At5g11770, NADH dehydrogenase [ubiquinone] iron-sulfur protein 7, mitochondrial, Arabidopsis thaliana [Q42577]

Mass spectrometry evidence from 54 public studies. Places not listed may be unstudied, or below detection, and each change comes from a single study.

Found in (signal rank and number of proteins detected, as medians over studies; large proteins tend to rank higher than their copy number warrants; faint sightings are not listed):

  root  rank 780 of 5700 (6 studies, 470 to 2300)
  leaf epidermis (Arabidopsis thaliana with Fusarium graminearum)  rank 770 of 3600 (1 study)
  seed  rank 1100 of 4400 (2 studies, 730 to 1400)
  phyllosphere (Methylobacterium extorquens with Arabidopsis thaliana)  rank 780 of 2200 (1 study)
  whole plant  rank 1400 of 4600 (5 studies, 1000 to 2200)
  shoot  rank 1500 of 4400 (5 studies, 1200 to 2000)
  mature pollen  rank 1300 of 3700 (1 study)
  seedling  rank 1500 of 4200 (14 studies, middle half 1000 to 2200)
  rosette  rank 1600 of 4600 (2 studies, 1400 to 1900)
  leaf  rank 1300 of 2900 (10 studies, middle half 1000 to 1700)
  leaf epidermis  rank 1500 of 3700 (1 study)
  dry seed  rank 1500 of 2800 (1 study)
  cultured cells  rank 2100 of 5100 (2 studies, 2000 to 2100)
  cell suspension culture  rank 2700 of 4800 (1 study)

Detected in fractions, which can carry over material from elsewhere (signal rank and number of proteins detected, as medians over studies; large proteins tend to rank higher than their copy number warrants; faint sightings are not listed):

  pollen, mitochondria  rank 56 of 880 (1 study)
  root, plasma membrane  rank 190 of 4800 (1 study)
  leaf, thylakoid membranes  rank 490 of 2000 (1 study)
  chloroplasts  rank 740 of 3700 (1 study)
  inflorescence, nuclei-enriched extract  rank 920 of 3200 (1 study)

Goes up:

  6-day-old Arabidopsis thaliana Col-0 seedlings; lincomycin vs untreated, in Col-0: 1.9-fold (n=3)
  6-day-old Arabidopsis thaliana gun1-102 mutant seedlings; lincomycin vs untreated, in gun1-102 mutant: 1.5-fold (n=3)

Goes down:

  Arabidopsis thaliana suspension cell cultures; phosphate vs phosphate-starved: 1.6-fold (n=4)
  leaves of mature rosette of Arabidopsis thaliana; ciaf1-1 mutant vs wild type Col-0: 2.7-fold (n=2)
  leaves of hydroponically grown Arabidopsis thaliana plants carrying dexamethasone-inducible Agrobacterium ipt (DEX:IPT); cold (5 °C, 7 days) at low light vs 20 °C at standard light, both with dexamethasone: 1.9-fold
  whole seedlings of Arabidopsis thaliana Col-0 grown 3 days in the dark; 72 h white light vs 0 h (etiolated): 1.7-fold (n=3)
  whole seedlings of Arabidopsis thaliana Col-0 grown 3 days in the dark; 96 h white light vs 0 h (etiolated): 1.6-fold (n=3)
  10-day-old Arabidopsis thaliana Col-0 seedlings grown in liquid culture; flg22 (16 h) vs untreated: 2.2-fold (n=4)

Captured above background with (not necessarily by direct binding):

  anti-GFP pull-downs from Arabidopsis thaliana seedlings; GFP-AGO1 pull-down vs Col-0 (no GFP) control pull-down, both after 1 h at 37°C: 8.3-fold (n=4)